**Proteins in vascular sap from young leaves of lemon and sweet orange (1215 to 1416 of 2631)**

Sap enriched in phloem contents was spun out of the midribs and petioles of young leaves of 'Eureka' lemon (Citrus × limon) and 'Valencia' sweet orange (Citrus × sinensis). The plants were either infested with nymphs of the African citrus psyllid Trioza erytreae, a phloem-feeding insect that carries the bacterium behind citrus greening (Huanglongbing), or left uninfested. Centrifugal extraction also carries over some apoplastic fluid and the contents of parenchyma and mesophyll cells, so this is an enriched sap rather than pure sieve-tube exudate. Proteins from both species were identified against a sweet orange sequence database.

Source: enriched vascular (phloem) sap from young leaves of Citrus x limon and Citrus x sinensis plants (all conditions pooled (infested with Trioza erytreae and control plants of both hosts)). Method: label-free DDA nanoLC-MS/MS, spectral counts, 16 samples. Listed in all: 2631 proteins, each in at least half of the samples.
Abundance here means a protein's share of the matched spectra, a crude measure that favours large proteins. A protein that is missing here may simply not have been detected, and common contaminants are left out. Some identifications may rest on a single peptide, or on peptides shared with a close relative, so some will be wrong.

DEK C-terminal domain-containing protein (CISIN_1g007522mg) [A0A067FAL9]: 0.016%, seen in 15 of 16; Agmatine deiminase (CISIN_1g0216212mg) [A0A067FHJ6]: 0.016%; PMEI domain-containing protein (CISIN_1g028183mg) [A0A067FMZ7]: 0.016%, seen in 15 of 16; UBIQUITIN_CONJUGAT_2 domain-containing protein (CISIN_1g032075mg) [A0A067G9T6]: 0.016%; Aldo_ket_red domain-containing protein (CISIN_1g020083mg) [A0A067DPY7]: 0.016%; CPSF_A domain-containing protein (CISIN_1g001387mg) [A0A067G6X3]: 0.016%; Uncharacterized protein (CISIN_1g0040122mg) [A0A067E4E5]: 0.016%; HATPase_c domain-containing protein (CISIN_1g005370mg) [A0A067F0T0]: 0.016%, seen in 14 of 16; Terpene_synth domain-containing protein (CISIN_1g024780mg) [A0A067DU63]: 0.016%; Electron transfer flavoprotein subunit alpha (CISIN_1g018528mg) [A0A067EGC1]: 0.016%, seen in 15 of 16; Peroxiredoxin (CISIN_1g028808mg) [A0A067G5C3]: 0.016%; Sod_Cu domain-containing protein (CISIN_1g030260mg) [A0A067EVP1]: 0.016%; PNP_UDP_1 domain-containing protein (CISIN_1g0254132mg) [A0A067E007]: 0.016%; Glycosyltransferase (CISIN_1g012744mg) [A0A067GBM2]: 0.016%; SurE domain-containing protein (CISIN_1g021451mg) [A0A067GGQ3]: 0.016%; NmrA domain-containing protein (CISIN_1g0404312mg) [A0A067DD43]: 0.016%; Uncharacterized protein (CISIN_1g017184mg) [A0A067H2I2]: 0.016%, seen in 13 of 16; Aldo_ket_red domain-containing protein (CISIN_1g018137mg) [A0A067EY25]: 0.016%, seen in 15 of 16; Bulb-type lectin domain-containing protein (CISIN_1g047082mg) [A0A067DSV2]: 0.016%; Homoserine dehydrogenase (CISIN_1g040627mg) [A0A067H4W9]: 0.016%, seen in 15 of 16; TPX2 domain-containing protein (CISIN_1g013648mg) [A0A067F6K5]: 0.016%, seen in 14 of 16.
DLH domain-containing protein (CISIN_1g025842mg) [A0A067G5I4]: 0.016%; Glutaredoxin domain-containing protein (CISIN_1g0339622mg) [A0A067EJ94]: 0.016%; Ribosomal protein L35A (CISIN_1g033764mg) [A0A067EVS1]: 0.016%; Aminotran_5 domain-containing protein (CISIN_1g0129211mg) [A0A067DKN9]: 0.016%; NmrA domain-containing protein (CISIN_1g033236mg) [A0A067EY93]: 0.016%; DJ-1/PfpI domain-containing protein (CISIN_1g019238mg) [A0A067EC49]: 0.016%; Cytosolic endo-beta-N-acetylglucosaminidase C-terminal domain-containing protein (CISIN_1g038248mg) [A0A067FNB2]: 0.016%; Proteasome subunit alpha type (CISIN_1g025716mg) [A0A067G6V9]: 0.016%, seen in 15 of 16; Piwi domain-containing protein (CISIN_1g002204mg) [A0A067DV91]: 0.016%, seen in 11 of 16; Protein transport protein SEC23 (CISIN_1g0042382mg) [A0A067EPJ8]: 0.016%, seen in 15 of 16; glucan endo-1,3-beta-D-glucosidase (CISIN_1g018966mg) [A0A067DM56]: 0.016%; Uricase (CISIN_1g021738mg) [A0A067DTJ7]: 0.016%, seen in 14 of 16; 14_3_3 domain-containing protein (CISIN_1g024620mg) [A0A067H0C3]: 0.016%, seen in 15 of 16; Aminotran_5 domain-containing protein (CISIN_1g012718mg) [A0A067FG92]: 0.016%, seen in 15 of 16; Uncharacterized protein (CISIN_1g011670mg) [A0A067FQ77]: 0.016%, seen in 15 of 16; S4 RNA-binding domain-containing protein (CISIN_1g046291mg) [A0A067FYX2]: 0.016%; L-lactate dehydrogenase (CISIN_1g018760mg) [A0A067F5R0]: 0.016%, seen in 14 of 16; Lipase_GDSL domain-containing protein (CISIN_1g018031mg) [A0A067GQW0]: 0.016%; Phytocyanin domain-containing protein (CISIN_1g033108mg) [A0A067GVA6]: 0.015%; Uncharacterized protein (CISIN_1g039153mg) [A0A067DMK1]: 0.015%, seen in 11 of 16; Agenet domain-containing protein (CISIN_1g000115mg) [A0A067FDY2]: 0.015%, seen in 15 of 16.
Helicase C-terminal domain-containing protein (CISIN_1g0107622mg) [A0A067EYZ0]: 0.015%, seen in 15 of 16; Malate dehydrogenase (CISIN_1g018265mg) [A0A067GJE2]: 0.015%; Peptidase A1 domain-containing protein (CISIN_1g036132mg) [A0A067G5C7]: 0.015%; Aminopeptidase N-like N-terminal domain-containing protein (CISIN_1g0098532mg) [A0A067FXF0]: 0.015%; PMEI domain-containing protein (CISIN_1g017225mg) [A0A067EGS6]: 0.015%; Beta-adaptin-like protein (CISIN_1g003201mg) [A0A067GJ43]: 0.015%, seen in 13 of 16; Large ribosomal subunit protein uL3c (CISIN_1g023905mg) [A0A067E6B0]: 0.015%; Ribosomal protein L35A (CISIN_1g033755mg) [A0A067FPF2]: 0.015%, seen in 12 of 16; Serine/threonine-protein phosphatase (CISIN_1g016098mg) [A0A067FA26]: 0.015%, seen in 15 of 16; Chalcone-flavonone isomerase family protein (CISIN_1g027531mg) [A0A067FWK4]: 0.015%, seen in 15 of 16; Phosphoglycerate mutase family protein (CISIN_1g023946mg) [A0A067H140]: 0.015%, seen in 15 of 16; Glycosyltransferase (CISIN_1g011724mg) [A0A067E634]: 0.015%; RRM domain-containing protein (CISIN_1g0063802mg) [A0A067EPV6]: 0.015%, seen in 12 of 16; Mitogen-activated protein kinase (CISIN_1g017231mg) [A0A067H5T8]: 0.015%, seen in 15 of 16; Phytocyanin domain-containing protein (CISIN_1g029432mg) [A0A067GMT3]: 0.015%; Uncharacterized protein (CISIN_1g041611mg) [A0A067G498]: 0.015%; Glycosyltransferase (CISIN_1g010684mg) [A0A067FMA5]: 0.015%; Protein kinase domain-containing protein (CISIN_1g0221322mg) [A0A067DWI1]: 0.015%, seen in 15 of 16; SGNH_hydro domain-containing protein (CISIN_1g0251811mg) [A0A067FNL8]: 0.015%; Peptidase A1 domain-containing protein (CISIN_1g037976mg) [A0A067G853]: 0.015%, seen in 9 of 16; Importin N-terminal domain-containing protein (CISIN_1g002876mg) [A0A067GMI1]: 0.015%.
EF-hand domain-containing protein (CISIN_1g020137mg) [A0A067E115]: 0.015%, seen in 15 of 16; Ubiquitin-conjugating enzyme 13 (CISIN_1g031783mg) [C9EJV8]: 0.015%; X8 domain-containing protein (CISIN_1g028392mg) [A0A067EUQ6]: 0.015%; Cyclase family protein (CISIN_1g023836mg) [A0A067F9D8]: 0.015%, seen in 15 of 16; 40S ribosomal protein S18 (CISIN_1g031787mg) [A0A067GVQ3]: 0.015%; Bet_v_1 domain-containing protein (CISIN_1g031343mg) [A0A067G8T7]: 0.015%, seen in 15 of 16; 6,7-dimethyl-8-ribityllumazine synthase (CISIN_1g027801mg) [A0A067DEI6]: 0.015%; AMP-binding_C domain-containing protein (CISIN_1g0040342mg) [A0A067F7T2]: 0.015%, seen in 13 of 16; Ubiquitin receptor RAD23 (CISIN_1g0163871mg) [A0A067G3B7]: 0.015%; 6-phosphogluconate dehydrogenase NADP-binding domain-containing protein (CISIN_1g018747mg) [A0A067FGQ9]: 0.015%; Uncharacterized protein (CISIN_1g0036231mg) [A0A067E2P2]: 0.015%, seen in 14 of 16; WD_REPEATS_REGION domain-containing protein (CISIN_1g000685mg) [A0A067E7K7]: 0.015%, seen in 11 of 16; Proline iminopeptidase (CISIN_1g020064mg) [A0A067FKN3]: 0.015%; T-complex protein 1 subunit zeta (CISIN_1g0094262mg) [A0A067F651]: 0.015%, seen in 15 of 16; Lipoyl-binding domain-containing protein (CISIN_1g0230911mg) [A0A067E0S8]: 0.015%, seen in 14 of 16; Peptidase S9 prolyl oligopeptidase catalytic domain-containing protein (CISIN_1g004067mg) [A0A067ETM9]: 0.015%; RRM domain-containing protein (CISIN_1g045516mg) [A0A067ECI6]: 0.015%, seen in 14 of 16; Oxidored_FMN domain-containing protein (CISIN_1g033951mg) [A0A067ERG0]: 0.015%; Peptidase A1 domain-containing protein (CISIN_1g037264mg) [A0A067D5R7]: 0.015%, seen in 12 of 16; Aminotran_5 domain-containing protein (CISIN_1g040741mg) [A0A067GTN7]: 0.015%, seen in 15 of 16; Phosphatidylinositol-specific phospholipase C X domain-containing protein (CISIN_1g038077mg) [A0A067GHV1]: 0.015%.
K Homology domain-containing protein (CISIN_1g009040mg) [A0A067G2I8]: 0.015%, seen in 13 of 16; Aconitase_C domain-containing protein (CISIN_1g0257771mg) [A0A067F5I6]: 0.015%; C2 domain-containing protein (CISIN_1g014096mg) [A0A067FGA3]: 0.015%, seen in 15 of 16; Epimerase domain-containing protein (CISIN_1g0163701mg) [A0A067DVP3]: 0.015%, seen in 15 of 16; Uncharacterized protein (CISIN_1g032953mg) [A0A067DCX8]: 0.015%; SRA1/Sec31 domain-containing protein (CISIN_1g0464512mg) [A0A067GU97]: 0.015%, seen in 13 of 16; Epimerase domain-containing protein (CISIN_1g020326mg) [A0A067F1I0]: 0.015%; Epimerase domain-containing protein (CISIN_1g0117072mg) [A0A067GN67]: 0.015%, seen in 15 of 16; Uncharacterized protein (CISIN_1g0088212mg) [A0A067FKA2]: 0.014%, seen in 15 of 16; X8 domain-containing protein (CISIN_1g0108331mg) [A0A067FMY3]: 0.014%; OTU domain-containing protein (CISIN_1g019658mg) [A0A067HHD4]: 0.014%, seen in 14 of 16; non-specific serine/threonine protein kinase (CISIN_1g014949mg) [A0A067F6D6]: 0.014%; Tryptophan synthase (CISIN_1g012347mg) [A0A067E4Z1]: 0.014%, seen in 14 of 16; Coenzyme PQQ synthesis protein F-like C-terminal lobe domain-containing protein (CISIN_1g028703mg) [A0A067D328]: 0.014%; Gibberellin-regulated protein 14 (CISIN_1g044862mg) [A0A067E914]: 0.014%, seen in 15 of 16; DUF3598 domain-containing protein (CISIN_1g039700mg) [A0A067FZG3]: 0.014%; Asparagine synthetase [glutamine-hydrolyzing] (CISIN_1g012773mg) [A0A067ERR6]: 0.014%, seen in 14 of 16; Protein kinase domain-containing protein (CISIN_1g002382mg) [A0A067EWF2]: 0.014%; Transcription initiation factor IIF subunit alpha (CISIN_1g008099mg) [A0A067GFM7]: 0.014%, seen in 14 of 16; KH type-2 domain-containing protein (CISIN_1g026316mg) [A0A067GJ71]: 0.014%; FeThRed_A domain-containing protein (CISIN_1g031707mg) [A0A067GP16]: 0.014%, seen in 14 of 16.
Lipase_GDSL domain-containing protein (CISIN_1g016356mg) [A0A067H3E9]: 0.014%, seen in 15 of 16; Uncharacterized protein (CISIN_1g042198mg) [A0A067EGG8]: 0.014%, seen in 15 of 16; X8 domain-containing protein (CISIN_1g010789mg) [A0A067FIE6]: 0.014%; DUF4205 domain-containing protein (CISIN_1g0083392mg) [A0A067GVH5]: 0.014%; SMP-30/Gluconolactonase/LRE-like region domain-containing protein (CISIN_1g0261181mg) [A0A067G2S8]: 0.014%, seen in 14 of 16; 40S ribosomal protein S7 (CISIN_1g029605mg) [A0A067EUA6]: 0.014%, seen in 15 of 16; Protein transport protein SEC23 (CISIN_1g002842mg) [A0A067H779]: 0.014%, seen in 14 of 16; Proteasome activator Blm10 middle HEAT repeats region domain-containing protein (CISIN_1g0002072mg) [A0A067G332]: 0.014%, seen in 13 of 16; Thaumatin-like protein (CISIN_1g027281mg) [A0A067DK59]: 0.014%, seen in 11 of 16; Neutral ceramidase (CISIN_1g004075mg) [A0A067F3H1]: 0.014%, seen in 14 of 16; Glycine cleavage system H protein (CISIN_1g044104mg) [A0A067GPV7]: 0.014%; Stress-response A/B barrel domain-containing protein (CISIN_1g033664mg) [A0A067E3K9]: 0.014%, seen in 15 of 16; EF1_GNE domain-containing protein (CISIN_1g035053mg) [A0A067FT88]: 0.014%; Lipase_3 domain-containing protein (CISIN_1g014927mg) [A0A067F7R6]: 0.014%, seen in 15 of 16; RRM domain-containing protein (CISIN_1g0010602mg) [A0A067FAY2]: 0.014%, seen in 13 of 16; Apoptosis inhibitor 5-like protein API5 (CISIN_1g008797mg) [A0A067GR35]: 0.014%; Uncharacterized protein (CISIN_1g0442182mg) [A0A067FUX9]: 0.014%, seen in 15 of 16; fn3_6 domain-containing protein (CISIN_1g030998mg) [A0A067DC63]: 0.014%, seen in 14 of 16; Tubulin beta chain (CISIN_1g013165mg) [A0A067FTH3]: 0.014%, seen in 9 of 16; Adaptin_N domain-containing protein (CISIN_1g0029711mg) [A0A067G9E4]: 0.014%, seen in 13 of 16; HMA domain-containing protein (CISIN_1g020436mg) [A0A067FC44]: 0.014%, seen in 12 of 16.
RNA helicase (CISIN_1g008428mg) [A0A067DU32]: 0.014%, seen in 13 of 16; Thioredox_DsbH domain-containing protein (CISIN_1g003115mg) [A0A067H8P3]: 0.014%, seen in 15 of 16; alpha-L-fucosidase (CISIN_1g047217mg) [A0A067F9X3]: 0.014%; 40S ribosomal protein S3a (CISIN_1g040060mg) [A0A067DWN5]: 0.014%, seen in 8 of 16; Methionine aminopeptidase 2 (CISIN_1g014386mg) [A0A067DVP8]: 0.014%; Tubulin/FtsZ GTPase domain-containing protein (CISIN_1g024548mg) [A0A067FSM3]: 0.014%, seen in 14 of 16; Ribosomal protein L22e (CISIN_1g033169mg) [A0A067HH07]: 0.014%; Lipase_GDSL domain-containing protein (CISIN_1g016732mg) [A0A067FFW1]: 0.014%, seen in 15 of 16; Uncharacterized protein (CISIN_1g041033mg) [A0A067ERA1]: 0.014%; 3-hydroxyisobutyryl-CoA hydrolase (CISIN_1g016920mg) [A0A067H367]: 0.014%; Microtubule-associated protein MAP65-1a (CISIN_1g007822mg) [A0A067FFA6]: 0.014%, seen in 12 of 16; GS catalytic domain-containing protein (CISIN_1g0031942mg) [A0A067DL46]: 0.014%, seen in 13 of 16; Dihydrolipoamide acetyltransferase component of pyruvate dehydrogenase complex (CISIN_1g014822mg) [A0A067H878]: 0.014%; RNase III domain-containing protein (CISIN_1g029991mg) [A0A067G2Q3]: 0.014%, seen in 15 of 16; Aldo_ket_red domain-containing protein (CISIN_1g0192002mg) [A0A067E2F2]: 0.014%; Uncharacterized protein (CISIN_1g029380mg) [A0A067FD70]: 0.014%; Actin-related protein 4 (CISIN_1g0374702mg) [A0A067FAW1]: 0.014%, seen in 15 of 16; Abhydrolase_2 domain-containing protein (CISIN_1g024379mg) [A0A067GXZ2]: 0.013%; 40S ribosomal protein S24 (CISIN_1g032760mg) [A0A067EHB1]: 0.013%; M20_dimer domain-containing protein (CISIN_1g013076mg) [A0A067F5F2]: 0.013%; Beta-glucosidase (CISIN_1g011145mg) [A0A067GP79]: 0.013%.
Anticodon-binding domain-containing protein (CISIN_1g0030412mg) [A0A067E6J5]: 0.013%; Uncharacterized protein (CISIN_1g005807mg) [A0A067DEE6]: 0.013%, seen in 15 of 16; Protein kinase domain-containing protein (CISIN_1g037905mg) [A0A067E6J3]: 0.013%, seen in 15 of 16; Uroporphyrinogen decarboxylase (CISIN_1g016596mg) [A0A067E0A9]: 0.013%; DAO domain-containing protein (CISIN_1g014198mg) [A0A067GUT1]: 0.013%, seen in 15 of 16; Homogentisate 1,2-dioxygenase (CISIN_1g011768mg) [A0A067ETR6]: 0.013%; BEACH domain-containing protein (CISIN_1g0000342mg) [A0A067H4P0]: 0.013%, seen in 13 of 16; Sialidase domain-containing protein (CISIN_1g020796mg) [A0A067F4S0]: 0.013%; Uncharacterized protein (CISIN_1g045708mg) [A0A067DVE0]: 0.013%, seen in 13 of 16; Gal_mutarotas_2 domain-containing protein (CISIN_1g0024422mg) [A0A067EUG3]: 0.013%; Peroxidase (CISIN_1g048664mg) [A0A067EXH3]: 0.013%, seen in 15 of 16; Cysteine proteinase (CISIN_1g019112mg) [A0A067EVM5]: 0.013%, seen in 9 of 16; Aldo_ket_red domain-containing protein (CISIN_1g018374mg) [A0A067DQ88]: 0.013%, seen in 13 of 16; Glyco_transf_20 domain-containing protein (CISIN_1g044635mg) [A0A067F3X0]: 0.013%, seen in 12 of 16; NAD_binding_1 domain-containing protein (CISIN_1g0430221mg) [A0A067FYP5]: 0.013%, seen in 12 of 16; NAD(P)-binding domain-containing protein (CISIN_1g047192mg) [A0A067GGX0]: 0.013%; Flavodoxin-like domain-containing protein (CISIN_1g028847mg) [A0A067G7P7]: 0.013%, seen in 15 of 16; PALP domain-containing protein (CISIN_1g045846mg) [A0A067DAW0]: 0.013%, seen in 14 of 16; Homoserine kinase (CISIN_1g017756mg) [A0A067FYW9]: 0.013%, seen in 15 of 16; RRM domain-containing protein (CISIN_1g011574mg) [A0A067G0T6]: 0.013%, seen in 14 of 16; Uncharacterized protein (CISIN_1g0127112mg) [A0A067DPI6]: 0.013%, seen in 12 of 16.
ribose-5-phosphate isomerase (CISIN_1g023978mg) [A0A067DQ74]: 0.013%; CTLH domain-containing protein (CISIN_1g001178mg) [A0A067G086]: 0.013%, seen in 15 of 16; NAP1-related protein 2 (CISIN_1g024913mg) [A0A067GLB4]: 0.013%; Cysteine proteinase (CISIN_1g017318mg) [A0A067E316]: 0.013%, seen in 15 of 16; Pectate lyase (CISIN_1g015569mg) [A0A067FPW1]: 0.013%, seen in 15 of 16; alanine--glyoxylate transaminase (CISIN_1g011777mg) [A0A067DM36]: 0.013%, seen in 15 of 16; SAICAR_synt domain-containing protein (CISIN_1g014878mg) [A0A067GN73]: 0.013%; Abhydrolase_3 domain-containing protein (CISIN_1g021927mg) [A0A067DDM7]: 0.013%; Vignain (CISIN_1g018104mg) [A0A067FPW8]: 0.013%; SCP domain-containing protein (CISIN_1g037670mg) [A0A067GL67]: 0.013%; GST N-terminal domain-containing protein (CISIN_1g040329mg) [A0A067DCF3]: 0.013%, seen in 13 of 16; UDP-glucose 4-epimerase (CISIN_1g040584mg) [A0A067DC97]: 0.013%; Uncharacterized protein (CISIN_1g015205mg) [A0A067F551]: 0.013%; Uncharacterized protein (CISIN_1g003233mg) [A0A067EJ14]: 0.013%, seen in 14 of 16; Serine/threonine-protein phosphatase 2A 55 kDa regulatory subunit B (CISIN_1g043890mg) [A0A067F616]: 0.013%, seen in 12 of 16; TIP41-like protein (CISIN_1g022343mg) [A0A067DYL9]: 0.013%; GMP synthase [glutamine-hydrolyzing] (CISIN_1g039743mg) [A0A067G9A6]: 0.013%, seen in 15 of 16; PEROXIDASE_4 domain-containing protein (CISIN_1g029503mg) [A0A067GMT0]: 0.013%, seen in 12 of 16; Phosphoacetylglucosamine mutase (CISIN_1g014775mg) [A0A067DGJ1]: 0.013%; RCC1-like domain-containing protein (CISIN_1g010683mg) [A0A067GMD8]: 0.013%; Metallophos domain-containing protein (CISIN_1g026017mg) [A0A067FCE3]: 0.013%.
UBIQUITIN_CONJUGAT_2 domain-containing protein (CISIN_1g031804mg) [A0A067G8T1]: 0.013%; Indole-3-acetic acid-amido synthetase GH3.6 (CISIN_1g008073mg) [A0A067H639]: 0.013%, seen in 13 of 16; Aldedh domain-containing protein (CISIN_1g0095162mg) [A0A067FDJ7]: 0.013%, seen in 14 of 16; Protein-lysine N-methyltransferase CISIN_1g019324mg (CISIN_1g019324mg) [A0A067FAP3]: 0.013%, seen in 14 of 16; ADF-H domain-containing protein (CISIN_1g032498mg) [A0A067FX09]: 0.012%, seen in 15 of 16; ThiF domain-containing protein (CISIN_1g0132241mg) [A0A067GHG8]: 0.012%; RRM domain-containing protein (CISIN_1g011975mg) [A0A067EQ80]: 0.012%, seen in 13 of 16; Ubiquitin-like domain-containing protein (CISIN_1g048474mg) [A0A067HBD9]: 0.012%, seen in 15 of 16; Amidase domain-containing protein (CISIN_1g022256mg) [A0A067DC25]: 0.012%; Uncharacterized protein (CISIN_1g0374613mg) [A0A067DQH3]: 0.012%, seen in 14 of 16; GST C-terminal domain-containing protein (CISIN_1g036444mg) [A0A067E963]: 0.012%; Sulfotransferase (CISIN_1g019700mg) [A0A067G3L1]: 0.012%, seen in 13 of 16; RRM domain-containing protein (CISIN_1g043937mg) [A0A067FRD3]: 0.012%, seen in 15 of 16.